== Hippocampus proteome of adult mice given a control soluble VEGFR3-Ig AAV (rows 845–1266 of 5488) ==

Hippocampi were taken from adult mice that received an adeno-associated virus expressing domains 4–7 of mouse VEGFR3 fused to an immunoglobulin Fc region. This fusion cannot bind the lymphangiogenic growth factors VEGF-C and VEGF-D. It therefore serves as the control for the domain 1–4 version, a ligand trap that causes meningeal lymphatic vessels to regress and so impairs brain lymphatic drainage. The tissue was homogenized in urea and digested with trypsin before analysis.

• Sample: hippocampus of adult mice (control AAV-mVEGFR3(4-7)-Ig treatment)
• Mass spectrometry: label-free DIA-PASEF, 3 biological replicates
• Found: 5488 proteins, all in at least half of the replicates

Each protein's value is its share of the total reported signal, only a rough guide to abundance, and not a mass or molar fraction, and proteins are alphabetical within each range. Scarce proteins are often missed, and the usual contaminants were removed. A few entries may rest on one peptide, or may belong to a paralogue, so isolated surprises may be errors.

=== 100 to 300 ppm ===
Aamdc (Mth938 domain-containing protein); Aars1 (Alanine--tRNA ligase, cytoplasmic); Abr (Active breakpoint cluster region-related protein); Acaa1b/Acaa1a (3-ketoacyl-CoA thiolase B, peroxisomal); Acadm (Medium-chain specific acyl-CoA dehydrogenase, mitochondrial); Acat2 (Acetyl-CoA acetyltransferase, cytosolic); Acly (ATP-citrate synthase); Actr1a (Alpha-centractin); Add3 (Gamma-adducin); Adh5 (Alcohol dehydrogenase class-3); Adss2 (Adenylosuccinate synthetase isozyme 2); Afg3l2 (Mitochondrial inner membrane m-AAA protease component AFG3L2); Ahcy (Adenosylhomocysteinase); Ahcyl1 (S-adenosylhomocysteine hydrolase-like protein 1); Ahsa1 (Activator of 90 kDa heat shock protein ATPase homolog 1); Aifm1 (Apoptosis-inducing factor 1, mitochondrial); Aip (AH receptor-interacting protein); Ak3 (GTP:AMP phosphotransferase AK3, mitochondrial); Akr1b8 (Aldose reductase-related protein 2); Akt1s1 (Proline-rich AKT1 substrate 1); Alad (Delta-aminolevulinic acid dehydratase); Alcam (CD166 antigen).
Aldh1b1 (Aldehyde dehydrogenase X, mitochondrial); Ank3 (Ankyrin-3); Anln (Anillin); Ap1m1 (AP-1 complex subunit mu-1); Appl1 (DCC-interacting protein 13-alpha); Aqp4 (Aquaporin-4); Arcn1 (Coatomer subunit delta); Arf5 (ADP-ribosylation factor 5); Armc1 (Armadillo repeat-containing protein 1); Ass1 (Argininosuccinate synthase); Atp5if1 (ATPase inhibitor, mitochondrial); Atp6ap1 (V-type proton ATPase subunit S1); Atp8a1 (Phospholipid-transporting ATPase IA); Bcat1 (Branched-chain-amino-acid aminotransferase, cytosolic); Bles03 (UPF0696 protein C11orf68 homolog); Brk1 (Protein BRICK1); C1qb (Complement C1q subcomponent subunit B); C1qc (Complement C1q subcomponent subunit C); Cab39l (Calcium-binding protein 39-like); Cacna2d1 (Voltage-dependent calcium channel subunit alpha-2/delta-1); Cadm1 (Cell adhesion molecule 1); Calb1 (Calbindin).
Camkk1 (Calcium/calmodulin-dependent protein kinase kinase 1); Camkk2 (Calcium/calmodulin-dependent protein kinase kinase 2); Caprin1 (Caprin-1); Capza1 (F-actin-capping protein subunit alpha-1); Carmil2 (Capping protein, Arp2/3 and myosin-I linker protein 2); Cask (Peripheral plasma membrane protein CASK); Caskin1 (Caskin-1); Cbr3 (Carbonyl reductase [NADPH] 3); Ccdc47 (PAT complex subunit CCDC47); Cd200 (OX-2 membrane glycoprotein); Cd47 (Leukocyte surface antigen CD47); Cdc37 (Hsp90 co-chaperone Cdc37); Cdh2 (Cadherin-2); Cdipt (CDP-diacylglycerol--inositol 3-phosphatidyltransferase); Cdk5 (Cyclin-dependent kinase 5); Cfl2 (Cofilin-2); Chchd3 (MICOS complex subunit Mic19); Clpp (ATP-dependent Clp protease proteolytic subunit, mitochondrial); Cops2 (COP9 signalosome complex subunit 2); Cops6 (COP9 signalosome complex subunit 6); Cops7a (COP9 signalosome complex subunit 7a); Cox6c (Cytochrome c oxidase subunit 6C).
Cpne1 (Copine-1); Cpne4 (Copine-4); Cpne7 (Copine-7); Crat (Carnitine O-acetyltransferase); Crip2 (Cysteine-rich protein 2); Crkl (Crk-like protein); Crtc1 (CREB-regulated transcription coactivator 1); Cryab (Alpha-crystallin B chain); Cryz (Quinone oxidoreductase); Cse1l (Exportin-2); Csnk2a2 (Casein kinase II subunit alpha'); Csnk2b (Casein kinase II subunit beta); Cstb (Cystatin-B); Ctnna2 (Catenin alpha-2); Ctnnb1 (Catenin beta-1); Cttnbp2 (Cortactin-binding protein 2); Dars1 (Aspartate--tRNA ligase, cytoplasmic); Dctn3 (Dynactin subunit 3); Ddah2 (Putative hydrolase DDAH2); Ddost (Dolichyl-diphosphooligosaccharide--protein glycosyltransferase 48 kDa subunit); Ddx17 (Probable ATP-dependent RNA helicase DDX17); Ddx39b (Spliceosome RNA helicase Ddx39b).
Dgkb (Diacylglycerol kinase beta); Dhrs7b (Dehydrogenase/reductase SDR family member 7B); Diras2 (GTP-binding protein Di-Ras2); Dlgap3 (Disks large-associated protein 3); Dlgap4 (Disks large-associated protein 4); Dnaja2 (DnaJ homolog subfamily A member 2); Dnajc5 (DnaJ homolog subfamily C member 5); Dnm3 (Dynamin-3); Dnpep (Aspartyl aminopeptidase); Drg2 (Developmentally-regulated GTP-binding protein 2); Dst (Dystonin); Dusp3 (Dual specificity protein phosphatase 3); Dync1i1 (Cytoplasmic dynein 1 intermediate chain 1); Dync1li2 (Cytoplasmic dynein 1 light intermediate chain 2); Eef1b (Elongation factor 1-beta); Eef1d (Elongation factor 1-delta); Efhd2 (EF-hand domain-containing protein D2); Ehd3 (EH domain-containing protein 3); Eif4b (Eukaryotic translation initiation factor 4B); Elavl1 (ELAV-like protein 1); Elavl3 (ELAV-like protein 3); Elob (Elongin-B).
Elp1 (Elongator complex protein 1); Endod1 (Endonuclease domain-containing 1 protein); Epha4 (Ephrin type-A receptor 4); Erlin2 (Erlin-2); Etfdh (Electron transfer flavoprotein-ubiquinone oxidoreductase, mitochondrial); Ewsr1 (RNA-binding protein EWS); Exoc1 (Exocyst complex component 1); Fahd2a (Oxaloacetate tautomerase Fahd2a, mitochondrial); Fam136a (Protein FAM136A); Farp1 (FERM, ARHGEF and pleckstrin domain-containing protein 1); Fau (Ubiquitin-like FUBI-ribosomal protein eS30 fusion protein); Fhl1 (Four and a half LIM domains protein 1); Fkbp4 (Peptidyl-prolyl cis-trans isomerase FKBP4); Flna (Filamin-A); Flnb (Filamin-B); Flot2 (Flotillin-2); G6pdx (Glucose-6-phosphate 1-dehydrogenase X); Ganab (Neutral alpha-glucosidase AB); Gars1 (Glycine--tRNA ligase); Gdap1 (Ganglioside-induced differentiation-associated protein 1); Glrx (Glutaredoxin-1); Glrx3 (Glutaredoxin-3).
Gmps (GMP synthase [glutamine-hydrolyzing]); Gna13 (Guanine nucleotide-binding protein subunit alpha-13); Gnas (Guanine nucleotide-binding protein G(s) subunit alpha isoforms short); Gnaz (Guanine nucleotide-binding protein G(z) subunit alpha); Gnb5 (Guanine nucleotide-binding protein subunit beta-5); Gng4 (Guanine nucleotide-binding protein G(I)/G(S)/G(O) subunit gamma-4); Gng7 (Guanine nucleotide-binding protein G(I)/G(S)/G(O) subunit gamma-7); Gnpda1 (Glucosamine-6-phosphate deaminase 1); Golga2 (Golgin subfamily A member 2); Gpd1l (Glycerol-3-phosphate dehydrogenase 1-like protein); Gpr158 (Metabotropic glycine receptor); Gpx4 (Phospholipid hydroperoxide glutathione peroxidase GPX4); Gria3 (Glutamate receptor 3); Grin1 (Glutamate receptor ionotropic, NMDA 1); Grin2b (Glutamate receptor ionotropic, NMDA 2B); Grpel1 (GrpE protein homolog 1, mitochondrial); Gsk3b (Glycogen synthase kinase-3 beta); Gsn (Gelsolin); Guk1 (Guanylate kinase); H3-5/H3c1/H3c2/… (Histone H3.3C); Hba (Hemoglobin subunit alpha); Hbb-b1 (Hemoglobin subunit beta-1).
Hdgf (Hepatoma-derived growth factor); Hebp1 (Heme-binding protein 1); Hexb (Beta-hexosaminidase subunit beta); Hibadh (3-hydroxyisobutyrate dehydrogenase, mitochondrial); Hibch (3-hydroxyisobutyryl-CoA hydrolase, mitochondrial); Hmox2 (Heme oxygenase 2); Hnrnpdl (Heterogeneous nuclear ribonucleoprotein D-like); Hnrnpf (Heterogeneous nuclear ribonucleoprotein F); Hnrnpm (Heterogeneous nuclear ribonucleoprotein M); Homer3 (Homer protein homolog 3); Hsbp1 (Heat shock factor-binding protein 1); Hsd17b8 ((3R)-3-hydroxyacyl-CoA dehydrogenase); Hspa1l/Hspa2 (Heat shock 70 kDa protein 1-like); Hyou1 (Hypoxia up-regulated protein 1); Iars2 (Isoleucine--tRNA ligase, mitochondrial); Idh1 (Isocitrate dehydrogenase [NADP] cytoplasmic); Igsf8 (Immunoglobulin superfamily member 8); Impact (Protein IMPACT); Inpp1 (Inositol polyphosphate 1-phosphatase); Iqsec2 (IQ motif and SEC7 domain-containing protein 2); Isoc2a (Isochorismatase domain-containing protein 2A); Jmy (Junction-mediating and -regulatory protein).
Kbtbd11 (Kelch repeat and BTB domain-containing protein 11); Khdrbs1 (KH domain-containing, RNA-binding, signal transduction-associated protein 1); Kiaa0513 (Uncharacterized protein KIAA0513); Kif1a (Kinesin-like protein KIF1A); Kif1c/Kif1a/Kif1b (Kinesin-like protein KIF1C); Klc1 (Kinesin light chain 1); L2hgdh (L-2-hydroxyglutarate dehydrogenase, mitochondrial); Lancl1 (Glutathione S-transferase LANCL1); Lancl2 (LanC-like protein 2); Lasp1 (LIM and SH3 domain protein 1); Lin7c (Protein lin-7 homolog C); Lmnb1 (Lamin-B1); Lonp1 (Lon protease homolog, mitochondrial); Lrp1 (Prolow-density lipoprotein receptor-related protein 1); Lrpprc (Leucine-rich PPR motif-containing protein, mitochondrial); Lrrc4b (Leucine-rich repeat-containing protein 4B); Lta4h (Leukotriene A-4 hydrolase); Lypla1 (Acyl-protein thioesterase 1); Macf1 (Microtubule-actin cross-linking factor 1, isoforms 1/2/3/4); Macroh2a1 (Core histone macro-H2A.1); Madd (MAP kinase-activating death domain protein); Maoa (Amine oxidase [flavin-containing] A).
Map1lc3a (Microtubule-associated protein 1 light chain 3 alpha); Map1lc3b (Microtubule-associated protein 1 light chain 3 beta); Map2k1 (Dual specificity mitogen-activated protein kinase kinase 1); Map2k4 (Dual specificity mitogen-activated protein kinase kinase 4); Map7d1 (MAP7 domain-containing protein 1); Map7d2 (MAP7 domain-containing protein 2); Mapre2 (Microtubule-associated protein RP/EB family member 2); Marcks (Myristoylated alanine-rich C-kinase substrate); Mat2b (Methionine adenosyltransferase 2 subunit beta); Mccc1 (Methylcrotonoyl-CoA carboxylase subunit alpha, mitochondrial); Mcu (Calcium uniporter protein, mitochondrial); Me1 (NADP-dependent malic enzyme); Me3 (NADP-dependent malic enzyme, mitochondrial); Mecp2 (Methyl-CpG-binding protein 2); Metap2 (Methionine aminopeptidase 2); Mgst3 (Glutathione S-transferase 3, mitochondrial); Mink1 (Misshapen-like kinase 1); Mlf2 (Myeloid leukemia factor 2); Mmut (Methylmalonyl-CoA mutase, mitochondrial); Mobp (Myelin-associated oligodendrocyte basic protein); Mocs3 (Adenylyltransferase and sulfurtransferase MOCS3); Mpp3 (MAGUK p55 subfamily member 3).
Mprip (Myosin phosphatase Rho-interacting protein); Mras (Ras-related protein M-Ras); Mtarc2 (Mitochondrial amidoxime reducing component 2); Mthfd1 (C-1-tetrahydrofolate synthase, cytoplasmic); Mtx2 (Metaxin-2); Mzt1 (Mitotic-spindle organizing protein 1); Naa15 (N-alpha-acetyltransferase 15, NatA auxiliary subunit); Naca (Nascent polypeptide-associated complex subunit alpha, muscle-specific form); Nap1l1 (Nucleosome assembly protein 1-like 1); Nap1l4 (Nucleosome assembly protein 1-like 4); Nars1 (Asparagine--tRNA ligase, cytoplasmic); Naxd (ATP-dependent (S)-NAD(P)H-hydrate dehydratase); Ncald (Neurocalcin-delta); Ncam2 (Neural cell adhesion molecule 2); Nck2 (Cytoplasmic protein NCK2); Nckipsd (NCK-interacting protein with SH3 domain); Ndrg1 (Protein NDRG1); Ndrg4 (Protein NDRG4); Ndufaf2 (NADH dehydrogenase [ubiquinone] 1 alpha subcomplex assembly factor 2); Ndufb11 (NADH dehydrogenase [ubiquinone] 1 beta subcomplex subunit 11, mitochondrial); Ndufb7 (NADH dehydrogenase [ubiquinone] 1 beta subcomplex subunit 7); Ndufs5 (NADH dehydrogenase [ubiquinone] iron-sulfur protein 5).
Ndufs6 (NADH dehydrogenase [ubiquinone] iron-sulfur protein 6, mitochondrial); Nebl (LIM zinc-binding domain-containing Nebulette); Necab2 (N-terminal EF-hand calcium-binding protein 2); Nedd8 (Ubiquitin-like protein NEDD8); Nfs1 (Cysteine desulfurase); Nfu1 (NFU1 iron-sulfur cluster scaffold homolog, mitochondrial); Nif3l1 (NIF3-like protein 1); Nme2 (Nucleoside diphosphate kinase B); Nt5dc3 (5'-nucleotidase domain-containing protein 3); Nudc (Nuclear migration protein nudC); Ogt (UDP-N-acetylglucosamine--peptide N-acetylglucosaminyltransferase 110 kDa subunit); Ola1 (Obg-like ATPase 1); Olfm1 (Noelin); Pacs1 (Phosphofurin acidic cluster sorting protein 1); Pacsin2 (Protein kinase C and casein kinase substrate in neurons protein 2); Pak1 (Serine/threonine-protein kinase PAK 1); Pak2 (Serine/threonine-protein kinase PAK 2); Pak3 (Serine/threonine-protein kinase PAK 3); Pakap (PALM2-AKAP2 fusion protein); Pals2 (Protein PALS2); Pcca (Propionyl-CoA carboxylase alpha chain, mitochondrial); Pck2 (Phosphoenolpyruvate carboxykinase [GTP], mitochondrial).
Pcmt1 (Protein-L-isoaspartate(D-aspartate) O-methyltransferase); Pcyt2 (Ethanolamine-phosphate cytidylyltransferase); Pdcd5 (Programmed cell death protein 5); Pde1b (Dual specificity calcium/calmodulin-dependent 3',5'-cyclic nucleotide phosphodiesterase 1B); Pdia6 (Protein disulfide-isomerase A6); Pdk1 ([Pyruvate dehydrogenase (acetyl-transferring)] kinase isozyme 1, mitochondrial); Pdxk (Pyridoxal kinase); Pgd (6-phosphogluconate dehydrogenase, decarboxylating); Phactr1 (Phosphatase and actin regulator 1); Pin1 (Peptidyl-prolyl cis-trans isomerase NIMA-interacting 1); Pip5k1c (Phosphatidylinositol 4-phosphate 5-kinase type-1 gamma); Pitpna (Phosphatidylinositol transfer protein alpha isoform); Plxna1 (Plexin-A1); Ppa2 (Inorganic pyrophosphatase 2, mitochondrial); Ppfia3 (Liprin-alpha-3); Ppib (Peptidyl-prolyl cis-trans isomerase B); Ppme1 (Protein phosphatase methylesterase 1); Ppp1cc (Serine/threonine-protein phosphatase PP1-gamma catalytic subunit); Ppp1r1b (Protein phosphatase 1 regulatory subunit 1B); Ppp2r5e (Serine/threonine-protein phosphatase 2A 56 kDa regulatory subunit epsilon isoform); Ppp5c (Serine/threonine-protein phosphatase 5); Ppp6r3 (Serine/threonine-protein phosphatase 6 regulatory subunit 3).
Praf2 (PRA1 family protein 2); Prkaca (cAMP-dependent protein kinase catalytic subunit alpha); Prkacb (cAMP-dependent protein kinase catalytic subunit beta); Prkar1a (cAMP-dependent protein kinase type I-alpha regulatory subunit); Prmt1 (Protein arginine N-methyltransferase 1); Prpf19 (Pre-mRNA-processing factor 19); Prps1 (Ribose-phosphate pyrophosphokinase 1); Prpsap2 (Phosphoribosyl pyrophosphate synthase-associated protein 2); Psd3 (PH and SEC7 domain-containing protein 3); Psma3 (Proteasome subunit alpha type-3); Psma8/Psma7 (Proteasome subunit alpha type-8); Psmb1 (Proteasome subunit beta type-1); Psmb2 (Proteasome subunit beta type-2); Psmb3 (Proteasome subunit beta type-3); Psmc4 (26S proteasome regulatory subunit 6B); Psmc5 (26S proteasome regulatory subunit 8); Psmd11 (26S proteasome non-ATPase regulatory subunit 11); Psmd2 (26S proteasome non-ATPase regulatory subunit 2); Psmd3 (26S proteasome non-ATPase regulatory subunit 3); Psmd9 (26S proteasome non-ATPase regulatory subunit 9); Pspc1 (Paraspeckle component 1); Psph (Phosphoserine phosphatase).
Ptbp2 (Polypyrimidine tract-binding protein 2); Pycr3 (Pyrroline-5-carboxylate reductase 3); Qki (KH domain-containing RNA-binding protein QKI); Rab15 (Ras-related protein Rab-15); Rab18 (Ras-related protein Rab-18); Rab23 (Ras-related protein Rab-23); Rab3b (Ras-related protein Rab-3B); Rab4b (Ras-related protein Rab-4B); Rab5c (Ras-related protein Rab-5C); Rab6b (Ras-related protein Rab-6B); Rap1gds1 (Rap1 GTPase-GDP dissociation stimulator 1); Rbbp7 (Histone-binding protein RBBP7); Rheb (GTP-binding protein Rheb); Rhog (Rho-related GTP-binding protein RhoG); Rnh1 (Ribonuclease inhibitor); Rnmt (mRNA cap guanine-N(7) methyltransferase); Rnpep (Aminopeptidase B); Rpl12 (Large ribosomal subunit protein uL11); Rpl18 (Large ribosomal subunit protein eL18); Rpl26 (Large ribosomal subunit protein uL24); Rpl3 (Large ribosomal subunit protein uL3); Rpl30 (Large ribosomal subunit protein eL30).
Rpl36 (Large ribosomal subunit protein eL36); Rpl7a (Large ribosomal subunit protein eL8); Rpn1 (Dolichyl-diphosphooligosaccharide--protein glycosyltransferase subunit 1); Rps13 (Small ribosomal subunit protein uS15); Rps15a (Small ribosomal subunit protein uS8); Rps19 (Small ribosomal subunit protein eS19); Rps2 (Small ribosomal subunit protein uS5); Rps21 (Small ribosomal subunit protein eS21); Rps24 (Small ribosomal subunit protein eS24); Rtcb (RNA-splicing ligase RtcB homolog); Rtn3 (Reticulon-3); RTRAF (RNA transcription, translation and transport factor protein); Ruvbl1 (RuvB-like 1); S100a13 (Protein S100-A13); Sacm1l (Phosphatidylinositol-3-phosphatase SAC1); Sbf1 (Myotubularin-related protein 5); Scg2 (Secretogranin-2); Scp2 (Sterol carrier protein 2); Sdcbp (Syntenin-1); Sec22b (Vesicle-trafficking protein SEC22b); Sec23a (Protein transport protein Sec23A); Sec31a (Protein transport protein Sec31A).
Serpinb1a (Leukocyte elastase inhibitor A); Serpinb6 (Serpin B6); Set (Protein SET); Setd7 (Histone-lysine N-methyltransferase SETD7); Sgtb (Small glutamine-rich tetratricopeptide repeat-containing protein beta); Slc12a2 (Solute carrier family 12 member 2); Slc25a22 (Mitochondrial glutamate carrier 1); Slc32a1 (Vesicular inhibitory amino acid transporter); Slc4a10 (Sodium-driven chloride bicarbonate exchanger); Slc4a4 (Electrogenic sodium bicarbonate cotransporter 1); Slc6a7 (Sodium-dependent proline transporter); Slc8a1 (Sodium/calcium exchanger 1); Snap47 (Synaptosomal-associated protein 47); Snrnp70 (U1 small nuclear ribonucleoprotein 70 kDa); Snrpd2 (Small nuclear ribonucleoprotein Sm D2); Snrpd3 (Small nuclear ribonucleoprotein Sm D3); Snrpe (Small nuclear ribonucleoprotein E); Snx12 (Sorting nexin-12); Snx3 (Sorting nexin-3); Sorbs1 (Sorbin and SH3 domain-containing protein 1); Spg7 (Mitochondrial inner membrane m-AAA protease component paraplegin); Spr (Sepiapterin reductase).
Srsf3 (Serine/arginine-rich splicing factor 3); Ssb (Lupus La protein homolog); Stam (Signal transducing adapter molecule 1); Stoml2 (Stomatin-like protein 2, mitochondrial); Strap (Serine-threonine kinase receptor-associated protein); Stx12 (Syntaxin-12); Stx7 (Syntaxin-7); Sugt1 (Protein SGT1 homolog); Synpr (Synaptoporin); Tagln (Transgelin); Tbcb (Tubulin-folding cofactor B); Tfam (Transcription factor A, mitochondrial); Them4 (Acyl-coenzyme A thioesterase THEM4); Thop1 (Thimet oligopeptidase); Timm10b (Mitochondrial import inner membrane translocase subunit Tim10 B); Timm8a1 (Mitochondrial import inner membrane translocase subunit Tim8 A); Tmed10 (Transmembrane emp24 domain-containing protein 10); Tmem11 (Transmembrane protein 11, mitochondrial); Tnks1bp1 (182 kDa tankyrase-1-binding protein); Tpp1 (Tripeptidyl-peptidase 1); Tpt1 (Translationally-controlled tumor protein); Trim28 (Transcription intermediary factor 1-beta).
Trim3 (Tripartite motif-containing protein 3); Trio (Triple functional domain protein); Tst (Thiosulfate sulfurtransferase); Ttyh1 (Protein tweety homolog 1); Twf2 (Twinfilin-2); Txndc12 (Thioredoxin domain-containing protein 12); Txndc17 (Thioredoxin domain-containing protein 17); Txnl1 (Thioredoxin-like protein 1); Uba1y/Uba1 (Ubiquitin-like modifier-activating enzyme 1 Y); Ube2k (Ubiquitin-conjugating enzyme E2 K); Ube2m (NEDD8-conjugating enzyme Ubc12); Ubqln2 (Ubiquilin-2); Uchl3 (Ubiquitin carboxyl-terminal hydrolase isozyme L3); Uchl4/Uchl3 (Ubiquitin carboxyl-terminal hydrolase isozyme L4); Uqcr11 (Cytochrome b-c1 complex subunit 10); Usp9x (Ubiquitin carboxyl-terminal hydrolase 9X); Vapa (Vesicle-associated membrane protein-associated protein A); Vapb (Vesicle-associated membrane protein-associated protein B); Vbp1 (Prefoldin subunit 3); Vgf (Neurosecretory protein VGF); Wasl (Actin nucleation-promoting factor WASL); Wdr47 (WD repeat-containing protein 47).
Wdr7 (WD repeat-containing protein 7); Wfs1 (Wolframin); Xpnpep1 (Xaa-Pro aminopeptidase 1); Yars1 (Tyrosine--tRNA ligase, cytoplasmic).